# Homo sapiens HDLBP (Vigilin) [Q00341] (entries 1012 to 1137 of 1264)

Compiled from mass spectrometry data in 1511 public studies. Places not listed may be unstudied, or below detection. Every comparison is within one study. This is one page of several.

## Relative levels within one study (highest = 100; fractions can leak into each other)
- RPE1 cells 100, U2OS cells 58, HEK293T cells 58, HCT116 cells 57
- SNU-387 cells 100, HepG2 cells 100, Huh7 cells 71, SNU-182 cells 67, down to HLE cells 41
- NCI-H1975 cells 100, BLM cells 93, LPS141 cells 87, MCF7 cells 86, down to Jurkat cells 33
- SW1990 cells 100, MIA PaCa-2 cells 94, AsPC-1 cells 67, Panc 10.05 cells 64, down to HPAC cells 55
- HepG2 cells 100, MCF7 cells 88, U2OS cells 82, A549 cells 72, down to Jurkat cells 15
- HepG2 cells 100, SNU-387 cells 100, Huh7 cells 71, SNU-182 cells 67, down to HLE cells 41
- pancreatic stellate cells 100, PANC-1 and stellate cell co-culture 59, PANC-1 cells 47
- SK-OV-3 cells 100, KURAMOCHI cells 92, CaOV3 cells 81, IGROV1 cells 59, down to NIH:OVCAR-3 cells 38
- gastric tumor stroma 100, gastric tumor tissue 84, gastric tumor tissue immune cells 48
- distal colon 100, proximal colon 77, terminal ileum 39
- fractions of HEK293T cells: whole 100, microsomes 57, REEP5-positive ER membrane vesicles 55
- fractions of HEK293T cells: whole 100, microsomes 45, SEC61b-positive ER membrane vesicles 35
- fractions of aorta: anion exchange early peak 100, whole extract 19, anion exchange late peak 16
- fractions of MDA-MB-231 cells: small extracellular vesicles 100, blebbisomes 82, motile vesicles 62, large extracellular vesicles 49

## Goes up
- Crohn's disease affected area vs control, in ascending colon biopsies from pediatric patients: 1.7× (n=32)
- ulcerative colitis affected area vs control, in ascending colon biopsies from pediatric patients: 2.1× (n=30)
- EBV infection (2 days) vs uninfected, in primary B cells isolated from human peripheral blood and cultured: 1.7× (n=3)
- EBV infection (4 days) vs uninfected, in primary B cells isolated from human peripheral blood and cultured: 2.2× (n=3)
- EBV infection (7 days) vs uninfected, in primary B cells isolated from human peripheral blood and cultured: 2.4× (n=3)
- EBV infection (14 days) vs uninfected, in primary B cells isolated from human peripheral blood and cultured: 3× (n=3)
- EBV infection (28 days) vs uninfected, in primary B cells isolated from human peripheral blood and cultured: 3.3× (n=3)
- triple-negative breast tumor vs matched adjacent non-tumor tissue, in surgically resected breast tissue from patients with triple-negative breast cancer: 2.5× (n=9)
- anti-CD3/CD28 activation with IL-2 (24 h) vs unstimulated, in human CD8+ T cells isolated from peripheral blood: 12× (n=3)
- 12 h after BCR stimulation vs before stimulation, in primary chronic lymphocytic leukemia B cells from peripheral blood of patients, cultured ex vivo: 1.6× (n=6)
- 24 h after BCR stimulation vs before stimulation, in primary chronic lymphocytic leukemia B cells from peripheral blood of patients, cultured ex vivo: 1.7× (n=6)
- 48 h after BCR stimulation vs before stimulation, in primary chronic lymphocytic leukemia B cells from peripheral blood of patients, cultured ex vivo: 2.2× (n=6)
- 96 h after BCR stimulation vs before stimulation, in primary chronic lymphocytic leukemia B cells from peripheral blood of patients, cultured ex vivo: 3.5× (n=6)
- leader vs follower subpopulation, in conditioned medium of human H1299 leader subpopulation cells vs conditioned medium of human H1299 follower subpopulation cells: 3.4× (n=4)
- Barrett's esophagus vs normal esophagus, in esophageal biopsies from humans: 1.5× (n=5)
- Httex1 72Q vs Httex1 16Q, in urea-soluble insoluble fraction of human HEK293 cells transfected with huntingtin exon 1 constructs: 2× (n=3)
- Httex1 72Q-GFP vs GFP alone, in urea-soluble insoluble fraction of human HEK293 cells transfected with huntingtin exon 1 constructs: 3.3× (n=3)
- day 12 of hepatogenic differentiation vs day 0 undifferentiated, in human induced pluripotent stem cells undergoing hepatogenic differentiation: 1.6× (n=4)
- day 1 vs day 0 of neuronal differentiation, in H9 human embryonic stem cells differentiating into induced neurons by NGN2 induction: 2.1× (n=2)
- day 2 vs day 0 of neuronal differentiation, in H9 human embryonic stem cells differentiating into induced neurons by NGN2 induction: 1.9× (n=2)
- day 4 vs day 0 of neuronal differentiation, in H9 human embryonic stem cells differentiating into induced neurons by NGN2 induction: 1.5× (n=2)
- day 6 vs day 0 of neuronal differentiation, in H9 human embryonic stem cells differentiating into induced neurons by NGN2 induction: 1.6× (n=2)
- day 12 vs day 0 of neuronal differentiation, in H9 human embryonic stem cells differentiating into induced neurons by NGN2 induction: 1.4× (n=2)
- Crohn's disease vs healthy control, in intestinal biopsies (ileum or colon) from newly diagnosed, treatment-naive patients and healthy controls: 1.8× (n=67)
- JC polyomavirus infection (day 21) vs mock infection, in small extracellular vesicles from the supernatant of human iPSC-derived astrocytes: 1.7× (n=4)
- JC polyomavirus infection (day 28) vs mock infection, in small extracellular vesicles from the supernatant of human iPSC-derived astrocytes: 1.9× (n=4)
- TNFα and IL-1β stimulation (14 days) vs unstimulated, in small extracellular vesicles from the supernatant of human iPSC-derived astrocytes: 1.9× (n=5)
- iPSC-derived endothelial cells (day 21) vs undifferentiated iPSCs, in human iPSC-derived endothelial cells vs human induced pluripotent stem cells: 3.6× (n=3)
- day 17 of differentiation vs day 0, in human induced pluripotent stem cells differentiated into keratinocytes in culture: 2× (n=5)
- day 4 of differentiation vs day 0 iPSCs, in human Ff-I01 iPSCs differentiated into hepatocyte-like cells in 2D culture: 1.4× (n=2)
- day 9 of differentiation vs day 0 iPSCs, in human Ff-I01 iPSCs differentiated into hepatocyte-like cells in 2D culture: 1.4× (n=3)
- day 11 of differentiation vs day 0 iPSCs, in human Ff-I01 iPSCs differentiated into hepatocyte-like cells in 2D culture: 1.8× (n=3)
- day 13 of differentiation vs day 0 iPSCs, in human Ff-I01 iPSCs differentiated into hepatocyte-like cells in 2D culture: 2.6× (n=3); this study has 2 more such comparisons
- hepatocellular carcinoma vs intrahepatic cholangiocarcinoma on normal liver, in fresh-frozen tumour tissue from patients with liver or bile duct cancers: 2.3× (n=6)
- idiopathic pulmonary fibrosis vs control, in lung tissue biopsies from adult patients: 1.6× (n=11)
- lung adenocarcinoma vs matched adjacent normal lung, in surgically resected lung tissue from lung adenocarcinoma patients: 1.8× (n=22)
- lung tumor vs normal tumor-adjacent tissue, in lung tissue of non-small cell lung cancer patients: 1.6× (n=25)
- fibrotic honeycomb airways vs fibrotic uninvolved airways, in airway cells laser-microdissected from human lung tissue sections: 1.6× (n=10)
- M1 macrophages vs monocytes, in monocyte-derived myeloid cells from healthy human blood donors vs monocytes from healthy human blood donors: 2.5× (n=3)
- M2 macrophages vs monocytes, in monocyte-derived myeloid cells from healthy human blood donors vs monocytes from healthy human blood donors: 2.9× (n=3)
- TGF-β1 (10 days) vs untreated, in human MCF10A cells: 1.7× (n=2)
- palbociclib (7 days) vs DMSO, in serum-free culture medium of human MDA-MB-231 breast cancer cells: 1.5× (n=3)
- PC3 prostate cancer cells vs benign RWPE-1 cells, both in MEM, in human PC3 prostate cancer cells vs human RWPE-1 benign prostate epithelial cells: 2.2× (n=3)
- 48 h after enzymatic dissociation vs undissociated monolayer, in human induced pluripotent stem cell-derived retinal pigment epithelium monolayers: 1.3× (n=3)
- retinoic acid (7 days) vs vehicle, in human SH-SY5Y neuroblastoma cells: 2.6× (n=3)
- retinoic acid then retinoic acid plus TPA in 10% FBS for 6 days vs undifferentiated, in human SH-SY5Y neuroblastoma cells: 1.5× (n=3)
- West Nile virus infection vs mock, in human SK-N-SH neuroblastoma cells: 1.9× (n=3)
- TNF plus cycloheximide (4 h) vs before treatment, in culture supernatant of human THP-1 cells: 1.9× (n=4)
- 1 nM R1881 for 28 h vs DMSO, in human VCaP prostate cancer cells after 2 days in hormone-deprived medium: 1.7× (n=3)

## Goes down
- tubercidin vs DMSO, SARS-CoV infected, in human A549-ACE2 cells: 1.6× (n=4)
- tubercidin vs DMSO, SARS-CoV-2 infected, in human A549-ACE2 cells: 1.5× (n=4)
- SARS-CoV-2 infection vs mock, in primary human brain astrocytes cultured from healthy cortical tissue: 1.3× (n=3)
- 24 h after induction vs uninduced, both DMSO vehicle, in chromatin fraction of human BLaER1 cells: 1.6× (n=3)
- prototypic OROV BeAn infection vs mock, in brain organoids derived from human induced pluripotent stem cells: 2.3× (n=3)
- novel reassortant OROV infection vs mock, in brain organoids derived from human induced pluripotent stem cells: 2.2× (n=3)
- day 25 vs day 0 of differentiation, in human cerebral organoids derived from stem cells: 1.5× (n=4)
- day 43 vs day 0 of differentiation, in human cerebral organoids derived from stem cells: 1.4× (n=4)
- day 70 vs day 0 of differentiation, in human cerebral organoids derived from stem cells: 1.5× (n=4)
- day 120 vs day 0 of differentiation, in human cerebral organoids derived from stem cells: 1.5× (n=4)
- neurons vs neural progenitor cells, in cortical neurons differentiated from human induced pluripotent stem cells vs neural progenitor cells differentiated from human induced pluripotent stem cells: 1.7× (n=6)
- cortical organoids (IDMA medium) vs undifferentiated iPSCs, in 10-week cortical organoids differentiated from human induced pluripotent stem cells vs human induced pluripotent stem cells (UCLiOO017-A-1 line): 2× (n=3)
- cortical organoids (BrainPhys medium) vs undifferentiated iPSCs, in 10-week cortical organoids differentiated from human induced pluripotent stem cells vs human induced pluripotent stem cells (UCLiOO017-A-1 line): 2.8× (n=3)
- 14 days of differentiation (PBS) vs undifferentiated, in human neural stem cells differentiated in culture for 14 days vs human neural stem cells in culture: 1.7× (n=3)
- 30 days of differentiation vs undifferentiated stem cells, in human neocortex-derived neuroepithelial stem cell cultures: 1.6× (n=3)
- 90 days of differentiation vs undifferentiated stem cells, in human neocortex-derived neuroepithelial stem cell cultures: 1.6× (n=3)
- 120 days of differentiation vs undifferentiated stem cells, in human neocortex-derived neuroepithelial stem cell cultures: 1.5× (n=2)
- rosiglitazone vs solvent control, in adipocytes differentiated in culture from stromal vascular fraction cells of human subcutaneous adipose tissue: 2× (n=7)
- Q-VD-OPh vs DMSO vehicle, in normal human epidermal keratinocytes cultured from neonatal foreskin: 2.1× (n=3)
- orthochromatic stage vs polychromatophilic stage, in FACS-sorted erythroid cells from in vitro differentiation of human CD34+ hematopoietic stem and progenitor cells: 1.7× (n=4)
- neoplastic parenchyma vs histologically healthy acinar parenchyma, in microdissected parenchymal regions of pancreas from pancreatic ductal adenocarcinoma patients: 3.5× (n=9)
- HSV-1 RF (3 h) vs mock, in nuclear fraction of primary human foreskin fibroblasts: 2.5× (n=3)
- HSV-1 infection 36 h vs 0 h, in human gingival fibroblasts cultured in vitro: 1.8× (n=3)
- HSV-1 infection 48 h vs 0 h, in human gingival fibroblasts cultured in vitro: 1.8× (n=3)
- HSV-1 infection 72 h vs 0 h, in human gingival fibroblasts cultured in vitro: 2.3× (n=3)
- MRPS27 knockout vs wild type, in human HEK293 cells: 1.6× (n=4)
- hypoxia (1% O2, 1 week) vs normoxia (21% O2), in human HEK293 wild-type cells: 2.1× (n=3)
- cysteine-free medium vs complete medium (24 h), in human HEK293T cells: 1.8× (n=4)
- day 11 vs day 7 of culture, in human hematopoietic stem cells cultured ex vivo: 2.1× (n=4)
- 10 µM tebufenpyrad vs DMSO control, 24 h, in differentiated human HepaRG liver cells: 1.6× (n=3)
- high-dose deoxynivalenol vs DMSO vehicle, in differentiated human HepaRG hepatocyte-like cells: 1.5× (n=4)
- HNF4A DNA-binding domain deletion vs wild type, at day 9, in hepatic progenitor cells (day 9 of differentiation) derived from human embryonic stem cells: 1.5× (n=4)
- HNF4A DNA-binding domain deletion vs wild type, at day 16, in immature hepatocytes (day 16 of differentiation) derived from human embryonic stem cells: 2.5× (n=4)
- HCMV infection (48 h) vs mock, in wild-type cells, in human HFF-1 foreskin fibroblasts: 1.6× (n=4)
- HCMV infection (72 h) vs mock, in wild-type cells, in human HFF-1 foreskin fibroblasts: 1.6× (n=4)
- HCMV infection (72 h) vs mock, in ZAP knockout cells, in human HFF-1 foreskin fibroblasts: 1.6× (n=4)
- MVA infection (18 h) vs mock-infected, in human HFFF-TERT telomerase-immortalised foreskin fibroblasts: 1.4× (n=2)
- MVA infection with cytosine arabinoside (18 h) vs mock-infected, in human HFFF-TERT telomerase-immortalised foreskin fibroblasts: 1.4× (n=2)
- narciclasine (24 h) vs DMSO, in human HMC3 microglial cells: 2.2× (n=3)
- Torin2 (24 h) vs DMSO, in human HMC3 microglial cells: 2.7× (n=3)
- LYN knockout vs wild type, in secreted proteins in serum-free conditioned medium of human HS-5 bone marrow stromal cells: quantified only in LYN WT (n=3)
- poliovirus (3 h) vs mock, in polysomes isolated from human Huh7 cells: 3.8× (n=3)
- poliovirus (4 h) vs mock, in polysomes isolated from human Huh7 cells: 4.3× (n=3)
- day 7 vs day 0 of differentiation, in human imBMEP-A immortalized bone marrow erythroid progenitor cells: 7.2× (n=8)
- day 10 vs day 0 of neuronal differentiation, in H9 human embryonic stem cells differentiating into induced neurons by NGN2 induction: 1.5× (n=2)
- 9 days of differentiation vs undifferentiated iPSCs, in human iPSC-derived NGN2-induced glial-free excitatory neurons (igNeurons) differentiated from iPSCs: 1.6× (n=3)
- day 40 neurons vs undifferentiated iPSCs, in human iPSC-derived NGN2-induced glial-free excitatory neurons (igNeurons) differentiated from iPSCs: 2.2× (n=3)
- iPSC 201B7 vs parental dermal fibroblasts, in human induced pluripotent stem cells 201B7 vs human dermal fibroblasts HDF1388 in culture: 1.8× (n=3)
- day 60 vs day 5 of maturation, wild type, in human iPSC-derived cardiomyocytes: 1.9× (n=3)
- day 7 of neuronal differentiation vs undifferentiated iPSCs, in human KOLF2.1J iPSCs differentiated into neurons in culture: 1.9× (n=5)
- day 10 of neuronal differentiation vs undifferentiated iPSCs, in human KOLF2.1J iPSCs differentiated into neurons in culture: 2× (n=5)
- day 14 of neuronal differentiation vs undifferentiated iPSCs, in human KOLF2.1J iPSCs differentiated into neurons in culture: 2.5× (n=5)
- day 21 of neuronal differentiation vs undifferentiated iPSCs, in human KOLF2.1J iPSCs differentiated into neurons in culture: 2.6× (n=5)
- day 28 of neuronal differentiation vs undifferentiated iPSCs, in human KOLF2.1J iPSCs differentiated into neurons in culture: 2.7× (n=5)
- day 5 vs day 3 of doxycycline-induced NGN3 differentiation, in human NGN3-inducible iPSC-derived neurons (NGN3m line) differentiated in culture: 1.5× (n=3)
- chronic BRAF-inhibitor resistant vs parental, both DMSO-treated, in human K029A melanoma cells: 1.5× (n=3)
- differentiation day 1 (24 h) vs proliferating myoblasts (day -1), in immortalized human KM155C25 skeletal muscle satellite cells: 1.3× (n=3)
- differentiation day 2 (48 h) vs proliferating myoblasts (day -1), in immortalized human KM155C25 skeletal muscle satellite cells: 1.3× (n=3)
- severe alcohol-related hepatitis vs healthy liver, in RIPA-soluble protein fraction of human liver tissue: 1.6× (n=11)
- compound T (48 h) vs DMSO, in human LNCaP cells: 1.5× (n=3)
- day 15 of differentiation vs day 0, wild type, in human LUHMES cells differentiated towards neurons in culture: 1.9× (n=3)
- formalin-fixed paraffin-embedded vs fresh frozen preservation, in WHO grade I meningioma tumour tissue from patients: 2.1× (n=8)
- day 2 vs day 0 of adipogenic induction, no inhibitor, in human mesenchymal stem cells during induced adipogenic differentiation: 1.4× (n=3)